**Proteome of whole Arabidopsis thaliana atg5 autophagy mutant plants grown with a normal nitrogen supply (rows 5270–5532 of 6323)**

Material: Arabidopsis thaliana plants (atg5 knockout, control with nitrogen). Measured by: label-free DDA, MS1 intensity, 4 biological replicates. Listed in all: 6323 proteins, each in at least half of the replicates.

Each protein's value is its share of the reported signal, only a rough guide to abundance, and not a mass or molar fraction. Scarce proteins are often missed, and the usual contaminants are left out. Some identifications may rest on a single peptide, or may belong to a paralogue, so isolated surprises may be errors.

Pantothenate kinase 1 (PANK1) [O80765]	1.4 ppm
Inactive beta-amylase 9 (BAM9) [Q8VYW2]	1.4 ppm
Protein NOI4 (NOI4) [O22633]	1.4 ppm
G-box-binding factor 1 (GBF1) [P42774]	1.4 ppm
Transducin family protein (At4g03020) [AT4G03020]	1.4 ppm
Centromere/kinetochore protein zw10 homolog (ZW10) [O48626]	1.4 ppm
Jacalin-related lectin 12 (JAL12) [Q0WMR0]	1.4 ppm
Polyketide cyclase / dehydrase and lipid transport protein (At4g01650) [AT4G01650]	1.4 ppm
cytochrome P450, family 704, subfamily A, polypeptide 2 (AT2G45510.1)	1.4 ppm
Vacuolar protein sorting-associated protein 2 homolog 1 (VPS2.1) [Q9SKI2]	1.4 ppm
BTB/POZ domain-containing protein POB1 (POB1) [Q9FPW6]	1.4 ppm
Exostosin family protein (At1g21480) [AT1G21480]	1.4 ppm
chloroplast-localized Sec14- like protein (AT5G63060.1)	1.4 ppm
PP2CA interacting RING finger protein 1 (At2g35330) [AT2G35330]	1.4 ppm
Probable pectinesterase/pectinesterase inhibitor 41 (PME41) [Q8RXK7]	1.4 ppm
tRNA methyltransferase 7b (At4g25730) [AT4G25730]	1.4 ppm
(thale cress) hypothetical protein (At1g28510) [AT1G28510]	1.4 ppm
Sterol 3-beta-glucosyltransferase UGT80A2 (UGT80A2) [Q9M8Z7]	1.4 ppm
Thioredoxin-like protein HCF164, chloroplastic (HCF164) [O23166]	1.4 ppm
Nuclear pore complex protein NUP155 (NUP155) [F4HXV6]	1.4 ppm
Rhomboid-like protein 18 (RBL18) [Q8RXQ2]	1.4 ppm
AT3g08780/F17O14_25 (At3g08780) [AT3G08780]	1.4 ppm
RNA demethylase ALKBH10B (ALKBH10B) [Q9ZT92]	1.4 ppm
acylphosphatase (At5g03370) [AT5G03370]	1.3 ppm
5'-adenylylsulfate reductase 3, chloroplastic (APR3) [P92980]	1.3 ppm
Ubiquinol oxidase 1a, mitochondrial (AOX1A) [Q39219]	1.3 ppm
UDP-glucuronic acid decarboxylase 6 (UXS6) [Q9ZV36]	1.3 ppm
U-box domain-containing protein 41 (PUB41) [Q0WUF6]	1.3 ppm
DDB1- and CUL4-associated factor homolog 1 (DCAF1) [Q9M086]	1.3 ppm
Replication factor C subunit 1 (RFC1) [Q9C587]	1.3 ppm
Pentatricopeptide repeat-containing protein At2g29760, chloroplastic (PCMP-H33) [O82380]	1.3 ppm
Rhodanese-like domain-containing protein 4A, chloroplastic (STR4A) [Q56XR7]	1.3 ppm
AT-hook motif nuclear-localized protein 19 (AHL19) [Q9SR17]	1.3 ppm
exocyst subunit exo70 family protein F1 (At5g50380) [AT5G50380]	1.3 ppm
Tryptophan aminotransferase-related protein 2 (TAR2) [Q94A02]	1.3 ppm
Transcription termination factor MTERF8, chloroplastic (MTERF8) [Q9FK23]	1.3 ppm
Expansin-A1 (EXPA1) [Q9C554]	1.3 ppm
MD-2-related lipid-recognition domain-containing protein (At5g23840) [AT5G23840]	1.3 ppm
Transmembrane protein (At4g00585) [AT4G00585]	1.3 ppm
Protein PEROXIN-4 (PEX4) [Q8LGF7]	1.3 ppm
Mitochondrial metalloendopeptidase OMA1 (OMA1) [Q9FLI5]	1.3 ppm
embryo sac development arrest 35, BICELLULAR POLLEN 1 (AT4G05440.1)	1.3 ppm
L-ornithine N5-acetyltransferase NATA1 (NATA1) [Q9ZV05]	1.3 ppm
Inter-alpha-trypsin inhibitor heavy chain-like protein (At1g19110) [AT1G19110]	1.3 ppm
Nuclear pore complex protein NUP85 (NUP85) [Q8RXH2]	1.3 ppm
Thiamine phosphate phosphatase-like protein (At4g29530) [Q9SU92]	1.3 ppm
AT1G70490.2	1.3 ppm
ABC transporter B family member 19 (ABCB19) [Q9LJX0]	1.3 ppm
Peptide methionine sulfoxide reductase B9 (MSRB9) [Q84JT6]	1.3 ppm
Serine carboxypeptidase-like 11 (SCPL11) [Q2V465]	1.3 ppm
enhancer of sos3-1 (AT5G17170.1)	1.3 ppm
ENHANCED SILENCING PHENOTYPE 4 (AT5G01400.1)	1.3 ppm
DExH-box ATP-dependent RNA helicase DExH7, chloroplastic (At1g58060) [F4I9Q5]	1.3 ppm
Protein IQ-DOMAIN 29 (IQD29) [A0A1P8B0B7]	1.3 ppm
Vacuolar protein sorting-associated protein 41 homolog (VPS41) [P93043]	1.3 ppm
THO complex subunit 5B (THO5B) [F4K4J0]	1.3 ppm
UDP-glycosyltransferase 73B3 (UGT73B3) [Q8W491]	1.3 ppm
F-box protein At3g03040 (At3g03040) [Q9LDJ9]	1.3 ppm
Zinc-binding dehydrogenase family protein (At1g26320) [AT1G26320]	1.3 ppm
Equilibrative nucleotide transporter 1 (ENT1) [Q8VXY7]	1.3 ppm
RGS1-HXK1-interacting protein 1 (RHIP1) [Q84K90]	1.3 ppm
cytochrome P450, family 77, subfamily A, polypeptide 5 pseudogene (At3g18270) [AT3G18270]	1.3 ppm
Interactor of constitutive active ROPs 2, chloroplastic (ICR2) [Q9ZQC5]	1.3 ppm
Glycine-rich protein 3 short isoform (GRP3S) [Q9ZSJ6]	1.3 ppm
Actin-related protein 2/3 complex subunit 2A (ARPC2A) [Q8LGI3]	1.3 ppm
Glutathione S-transferase L1 (GSTL1) [Q6NLB0]	1.3 ppm
(thale cress) hypothetical protein (At5g53310) [AT5G53310]	1.3 ppm
D-alanine-D-alanine ligase family (At3g08840) [AT3G08840]	1.3 ppm
Arogenate dehydrogenase 1, chloroplastic (TYRAAT1) [Q944B6]	1.3 ppm
Two-component response regulator ARR9 (ARR9) [O80366]	1.3 ppm
Phospholipid-transporting ATPase 3 (ALA3) [Q9XIE6]	1.2 ppm
O-methyltransferase family protein (At1g33030) [AT1G33030]	1.2 ppm
Berberine bridge enzyme-like 8 (At1g30700) [Q9SA85]	1.2 ppm
Post-GPI attachment to proteins factor 3 (At1g16560) [AT1G16560]	1.2 ppm
ADP-ribosyl cyclase/cyclic ADP-ribose hydrolase (At5g40100) [AT5G40100]	1.2 ppm
Probable xyloglucan glycosyltransferase 6 (CSLC6) [Q9SRT3]	1.2 ppm
Protein SEH1 (SEH1) [Q93VR9]	1.2 ppm
At3g55605 (At3g55605) [AT3G55605]	1.2 ppm
(thale cress) hypothetical protein (At1g53760) [AT1G53760]	1.2 ppm
Protein WVD2-like 5 (WDL5) [Q94C48]	1.2 ppm
ABC transporter G family member 7 (ABCG7) [Q9ZU35]	1.2 ppm
tRNA methyltransferase 61 (At5g14600) [AT5G14600]	1.2 ppm
Histone-lysine N-methyltransferase family member SUVH9 (SUVH9) [Q9T0G7]	1.2 ppm
E3 ubiquitin ligase BIG BROTHER-related (BBR) [Q9LT17]	1.2 ppm
Ribose-phosphate pyrophosphokinase 2, chloroplastic (PRS2) [Q42583]	1.2 ppm
Polyribonucleotide nucleotidyltransferase 2, mitochondrial (PNP2) [Q9S7G6]	1.2 ppm
Cytochrome P450 71A22 (CYP71A22) [Q9STL1]	1.2 ppm
Sm-like protein LSM3A (LSM3A) [Q9LMN4]	1.2 ppm
Histone deacetylase complex subunit SAP18 (At2g45640) [O64644]	1.2 ppm
Photoregulatory Protein Kinase 3, MUT9P-LIKE-KINASE 2, Arabidopsis EL1-like 3 (At3g03940) [AT3G03940]	1.2 ppm
Trans-Golgi network-localized SYP41-interacting protein 1 (TNO1) [F4I9A2]	1.2 ppm
Guanylate kinase 1 (GK-1) [P93757]	1.2 ppm
Callose synthase (At3g14780) [AT3G14780]	1.2 ppm
Maspardin (At4g12230) [AT4G12230]	1.2 ppm
BSD domain-containing protein (At5g65910) [AT5G65910]	1.2 ppm
Kinesin-like protein KIN-14E (KIN14E) [Q9FHN8]	1.2 ppm
Probable aminotransferase TAT4 (At4g23590) [Q8VYP2]	1.2 ppm
RNA-binding ASCH domain protein (At2g43465) [AT2G43465]	1.2 ppm
tRNA/rRNA methyltransferase SpoU type domain-containing protein (At4g15520) [AT4G15520]	1.2 ppm
homolog of Synechocystis YCF37 (AT2G23670.1)	1.2 ppm
3-dehydroquinate synthase (At3g28760) [AT3G28760]	1.2 ppm
MYND-type domain-containing protein (At4g02220) [AT4G02220]	1.2 ppm
SNF1-related protein kinase regulatory subunit beta-1 (KINB1) [Q84VQ1]	1.2 ppm
Probable pectate lyase 18 (At4g24780) [Q9C5M8]	1.2 ppm
Probable S-adenosylmethionine-dependent methyltransferase At5g38100 (At5g38100) [Q9LS10]	1.2 ppm
Serine/threonine-protein phosphatase PP1 isozyme 5 (TOPP5) [P48485]	1.2 ppm
Transmembrane emp24 domain-containing protein p24delta7 (At1g14010) [Q8GYG1]	1.2 ppm
Peroxisome biogenesis protein 19-2 (PEX19-2) [Q94EI3]	1.2 ppm
Ankyrin repeat family protein (At2g44090) [AT2G44090]	1.2 ppm
Cytosolic sulfotransferase 14 (SOT14) [Q8GZ53]	1.2 ppm
SPX domain-containing membrane protein At1g63010 (At1g63010) [Q2V4F9]	1.2 ppm
Tubulin-folding cofactor C (TFCC) [Q9SMR2]	1.2 ppm
DEAD-box ATP-dependent RNA helicase 7 (RH7) [Q39189]	1.2 ppm
O-fucosyltransferase 24 (OFUT24) [Q9SFC4]	1.2 ppm
Protein TONNEAU 1a (TON1A) [Q9FQ25]	1.2 ppm
Protein FATTY ACID EXPORT 1, chloroplastic (FAX1) [Q93V66]	1.2 ppm
Ribose-phosphate pyrophosphokinase 3, chloroplastic (PRS3) [Q93Z66]	1.2 ppm
Protein ANTHESIS POMOTING FACTOR 1 (APRF1) [Q9LYK6]	1.2 ppm
Carlactonoate CLA methyltransferase (CLAMT) [O23234]	1.2 ppm
Autophagy-related protein 8g (ATG8G) [Q9LZZ9]	1.2 ppm
Inorganic phosphate transporter 2-1, chloroplastic (PHT2-1) [Q38954]	1.2 ppm
AT5G23760.1	1.2 ppm
AT1G07170.4	1.2 ppm
Polygalacturonase Clade F 9 (At3g61490) [AT3G61490]	1.2 ppm
REF/SRPP-like protein At1g67360 (At1g67360) [Q9FYF7]	1.2 ppm
DExH-box ATP-dependent RNA helicase DExH8 (At2g47680) [O22243]	1.1 ppm
Phosphoinositide phosphatase SAC8 (SAC8) [Q96328]	1.1 ppm
HXXXD-type acyl-transferase family protein (At5g02890) [AT5G02890]	1.1 ppm
tRNA (guanine(37)-N(1))-methyltransferase 1 (At3g56120) [Q93YU6]	1.1 ppm
Probable xyloglucan endotransglucosylase/hydrolase protein 16 (XTH16) [Q8LG58]	1.1 ppm
Cyclin-T1-5 (CYCT1-5) [Q9FKE6]	1.1 ppm
GBF-interacting protein 1 N-terminal domain-containing protein (At3g13990) [AT3G13990]	1.1 ppm
Mitochondrial inner membrane protease ATP23 (ATP23) [Q9SRP6]	1.1 ppm
FACT complex subunit SSRP1 (SSRP1) [Q05153]	1.1 ppm
Cellulose synthase-like protein B2 (CSLB2) [O80899]	1.1 ppm
Eukaryotic aspartyl protease family protein (At3g51350) [AT3G51350]	1.1 ppm
Obscurin-like protein (At1g73970) [AT1G73970]	1.1 ppm
Chlorophyll synthase, chloroplastic (CHLG) [Q38833]	1.1 ppm
At3g27230 (At3g27230) [AT3G27230]	1.1 ppm
Peptidyl-prolyl cis-trans isomerase (At1g26550) [AT1G26550]	1.1 ppm
Transcription initiation factor IIB-2 (TFIIB2) [Q9SS44]	1.1 ppm
(thale cress) hypothetical protein (At1g80630) [AT1G80630]	1.1 ppm
(thale cress) hypothetical protein (At3g52470) [AT3G52470]	1.1 ppm
Small ribosomal subunit protein uS11m (NFD3) [Q8VZT8]	1.1 ppm
Protein KINASE OF THE OUTER CHLOROPLAST MEMBRANE 1 (KOC1) [Q8RWX4]	1.1 ppm
Putative tRNA pseudouridine synthase (At2g30320) [O22928]	1.1 ppm
Topless-related protein 3 (TPR3) [Q84JM4]	1.1 ppm
GTP 3',8-cyclase, mitochondrial (CNX2) [Q39055]	1.1 ppm
INVOLVED IN rRNA PROCESSING 1 (At3g07170) [AT3G07170]	1.1 ppm
Arginine-specific demethylase JMJ22 (JMJ22) [Q67XX3]	1.1 ppm
Cyclin-H1-1 (CYCH1-1) [Q8W5S1]	1.1 ppm
Late embryogenesis abundant protein 3 (At1g03120) [Q9SA57]	1.1 ppm
DIG-like 2 (At5g40790) [AT5G40790]	1.1 ppm
DEAD/DEAH-box helicase domain-containing protein (At2g28600) [AT2G28600]	1.1 ppm
malectin-like domain (MLD)- and leucine-rich repeat (LRR)-containing protein 1 (AT1G25570.1)	1.1 ppm
Sodium/hydrogen exchanger 2 (NHX2) [Q56XP4]	1.1 ppm
Lipid phosphate phosphatase gamma (LPPG) [Q6NLA5]	1.1 ppm
Nucleobase-ascorbate transporter 3 (NAT3) [Q8GZD4]	1.1 ppm
GDT1-like protein 5 (At1g68650) [Q9SX28]	1.1 ppm
Gamma-glutamyl hydrolase 1 (GGH1) [Q9SYL6]	1.1 ppm
Malate synthase (MLS) [Q9LZC3]	1.1 ppm
SKU5 similar 16 (AT2G23630.2)	1.1 ppm
BTB/POZ domain-containing protein SR1IP1 (SR1IP1) [Q66GP0]	1.1 ppm
Probable methyltransferase PMT21 (ERD3) [Q94II3]	1.1 ppm
Hypoxanthine-guanine phosphoribosyltransferase (At1g71750) [AT1G71750]	1.1 ppm
BRCT domain-containing protein (At2g26270) [AT2G26270]	1.1 ppm
Probable NOT transcription complex subunit VIP2 (VIP2) [Q9FPW4]	1.1 ppm
(thale cress) hypothetical protein (At5g17840) [AT5G17840]	1.1 ppm
Glucan endo-1,3-beta-glucosidase, acidic isoform (BG2) [P33157]	1.1 ppm
Niemann-Pick disease type C1-2 (AT4G38350.2)	1.1 ppm
Vesicle-associated protein 1-3 (PVA13) [Q84WW5]	1.1 ppm
Folylpolyglutamate synthase (FPGS2) [F4J2K2]	1.1 ppm
Interactor of constitutive active ROPs 3 (ICR3) [Q9LSS5]	1.1 ppm
protein-synthesizing GTPase (At4g18330) [AT4G18330]	1.1 ppm
Sugar transporter ERD6-like 4 (At1g19450) [Q93YP9]	1.1 ppm
MD-2-related lipid-recognition protein ROSY1 (ROSY1) [Q9AST8]	1.1 ppm
ZCW7 (At1g59600) [AT1G59600]	1.1 ppm
Symplekin (At1g27595) [AT1G27595]	1.1 ppm
KRR1 family protein (At3g24080) [AT3G24080]	1.1 ppm
3-oxoacyl-[acyl-carrier-protein] reductase (At5g10050) [AT5G10050]	1.1 ppm
Endoplasmic reticulum vesicle transporter protein (At3g22290) [AT3G22290]	1 ppm
Protein PLANT CADMIUM RESISTANCE 2 (PCR2) [Q9LQU4]	1 ppm
NAD(P)-binding Rossmann-fold superfamily protein (At4g23420) [AT4G23420]	1 ppm
Pentatricopeptide repeat-containing protein At3g57430, chloroplastic (PCMP-H81) [Q7Y211]	1 ppm
Uncharacterized protein (At4g37020) [AT4G37020]	1 ppm
Protein DOWNY MILDEW RESISTANCE 6 (DMR6) [Q9FLV0]	1 ppm
Marneral synthase (MRN1) [Q9FJV8]	1 ppm
Serine carboxypeptidase-like 25 (SCPL25) [Q8L9Y0]	1 ppm
LOB domain-containing protein 41 (LBD41) [Q9M886]	1 ppm
Disease resistance protein (At1g27170) [AT1G27170]	1 ppm
YlmG homolog protein 1-2, chloroplastic (YLMG1-2) [Q9SUE0]	1 ppm
Large ribosomal RNA subunit accumulation protein YCED homolog 1, chloroplastic (At3g19810) [Q9LT27]	1 ppm
Nicastrin (At3g52640/At3g52650) [Q8GUM5]	1 ppm
Polynucleotide 5'-hydroxyl-kinase NOL9 (At5g11010) [Q8VYP6]	1 ppm
Inorganic pyrophosphatase TTM1 (TTM1) [Q9C9B9]	1 ppm
Endoplasmic reticulum oxidoreductin-2 (AERO2) [Q7X9I4]	1 ppm
ATPase family AAA Domain-containing protein 3A1, SHOT1 Binding ATPase 1 (At3g03060) [AT3G03060]	1 ppm
Pirin-like protein 2 (PRN2) [Q9ZW82]	1 ppm
Cytochrome c-2 (CYTC-2) [Q9T0G2]	1 ppm
Ypt/Rab-GAP domain of gyp1p superfamily protein (At2g20440) [AT2G20440]	1 ppm
Chitinase domain-containing protein 1 (At4g01040) [AT4G01040]	1 ppm
DNA-directed RNA polymerase II subunit 7 (NRPB7) [P38421]	1 ppm
Protein RBL (RBL) [Q5E915]	1 ppm
Mitogen-activated protein kinase 2 (MPK2) [Q39022]	1 ppm
Calcium-transporting ATPase 4, plasma membrane-type (ACA4) [O22218]	1 ppm
Probable ADP-ribosylation factor GTPase-activating protein AGD8 (AGD8) [Q8H100]	1 ppm
Pre-mRNA-splicing factor SLU7-B (SMP2) [O23174]	1 ppm
Flavonol 7-O-beta-glucosyltransferase UGT74F1 (UGT74F1) [O22820]	1 ppm
GDSL esterase/lipase At1g28580 (At1g28580) [Q9FXJ2]	1 ppm
Small ribosomal subunit protein eS17z (RPS17A) [P49205]	1 ppm
DUF7734 domain-containing protein (At2g01755) [AT2G01755]	1 ppm
F14O10.3 protein (At1g20370) [AT1G20370]	1 ppm
SET domain-containing protein (At1g01920) [AT1G01920]	1 ppm
Uncharacterized protein (At4g15790) [AT4G15790]	1 ppm
Putative clathrin assembly protein At5g35200 (At5g35200) [Q9LHS0]	1 ppm
Beta-galactosidase 3 (BGAL3) [Q9SCV9]	1 ppm
Pinin/SDK/MemA protein domain-containing protein (At1g15200) [AT1G15200]	0.99 ppm
Probable fucosyltransferase 4 (FUT4) [Q9SJP2]	0.99 ppm
Myrosinase 4 (TGG4) [Q8GRX1]	0.99 ppm
Putative germin-like protein subfamily 1 member 12 (At5g38960) [Q9FMA6]	0.99 ppm
Peroxidase 68 (PER68) [Q9LVL1]	0.99 ppm
HYCCIN 2 (At5g64090) [AT5G64090]	0.99 ppm
Amine oxidase domain-containing protein (At3g23510) [AT3G23510]	0.99 ppm
Transcription initiation factor TFIID subunit 15b (TAF15B) [Q94KD0]	0.99 ppm
Probable pectinesterase/pectinesterase inhibitor 35 (PME35) [Q9LYT5]	0.99 ppm
Late embryogenesis abundant protein-related / LEA protein-like protein (At3g19430) [AT3G19430]	0.98 ppm
Cation-chloride cotransporter 1 (CCC1) [Q2UVJ5]	0.98 ppm
Peroxidase 54 (PER54) [Q9FG34]	0.98 ppm
ATPase 11, plasma membrane-type (AHA11) [Q9LV11]	0.97 ppm
Protein VTE6, chloroplastic (VTE6) [Q9SYM0]	0.97 ppm
At4g01860 (At4g01860) [AT4G01860]	0.97 ppm
Cytochrome P450 71A20 (CYP71A20) [Q9T0K2]	0.97 ppm
AT5g45020/K21C13_21 (At5g45020) [AT5G45020]	0.97 ppm
Multiple C2 domain and transmembrane region protein 6 (MCTP6) [Q9SKA3]	0.96 ppm
AT1G24881.1	0.96 ppm
Long chain acyl-CoA synthetase 2 (LACS2) [Q9XIA9]	0.96 ppm
Kinesin-like protein KIN-14B (KIN14B) [Q9FKP4]	0.96 ppm
Transcription initiation factor IIB-1 (TFIIB1) [P48512]	0.96 ppm
Zinc finger CCCH domain-containing protein 32 (At2g47850) [Q84W91]	0.96 ppm
Ribosome biogenesis protein BOP1 homolog (BOP1) [F4IH25]	0.96 ppm
Non-specific lipid transfer protein GPI-anchored 5 (LTPG5) [Q9LJ86]	0.95 ppm
glyoxylase I 7 (At1g80160) [AT1G80160]	0.95 ppm
SKP1-like protein 4 (ASK4) [Q9LNT9]	0.95 ppm
AMSH-like ubiquitin thioesterase 1 (AMSH1) [Q8VYB5]	0.95 ppm
AP-5 complex subunit mu (AP5M) [Q8W0Z6]	0.94 ppm
Multiple organellar RNA editing factor 3, mitochondrial (MORF3) [Q84JZ6]	0.94 ppm
Rhodanese-like domain-containing protein 8, chloroplastic (STR8) [F4I933]	0.94 ppm
AT5G54370.1	0.94 ppm
Glutamine synthetase cytosolic isozyme 1-4 (GLN1-4) [Q9FMD9]	0.94 ppm
Protein MOTHER of FT and TFL1 (MFT) [Q9XFK7]	0.93 ppm
Dehydrogenase/reductase SDR family member FEY (FEY) [F4JJR8]	0.93 ppm
Putative FBD-associated F-box protein At5g56410 (At5g56410) [Q9FM90]	0.93 ppm
Sodium/proton antiporter 1 (NHD1) [Q9LT68]	0.93 ppm
GDSL esterase/lipase At4g30140 (At4g30140) [Q9SZW7]	0.93 ppm
Vacuolar sorting protein 3 (VPS3) [F4I312]	0.93 ppm
1-aminocyclopropane-1-carboxylate oxidase homolog 5 (2A6) [Q43383]	0.93 ppm
Cystatin/monellin superfamily protein (At5g56910) [AT5G56910]	0.92 ppm
Serine/threonine protein phosphatase 2A 57 kDa regulatory subunit B' alpha isoform (B'ALPHA) [O04375]	0.92 ppm
Nuclear poly(A) polymerase 2 (PAPS2) [O82312]	0.92 ppm
UDP-glycosyltransferase 84A4 (UGT84A4) [O23402]	0.92 ppm
Gls protein (DUF810) (At2g20010) [AT2G20010]	0.91 ppm
SUMO-activating enzyme subunit 1A (SAE1A) [Q8VY78]	0.91 ppm
AAA+ ATPase domain-containing protein (At1g02890) [AT1G02890]	0.91 ppm